Title: LOC123072397 – Phosphotransferase in Triticum aestivum

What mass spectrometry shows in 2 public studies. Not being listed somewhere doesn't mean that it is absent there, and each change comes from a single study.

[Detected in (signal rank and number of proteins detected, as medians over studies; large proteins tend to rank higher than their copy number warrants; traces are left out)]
• wheat flour [#1300 of 1900 (1 study)]
• sourdough (microbial community with Triticum aestivum) [#1500 of 2500 (1 study)]
• root [#4100 of 6100 (1 study)]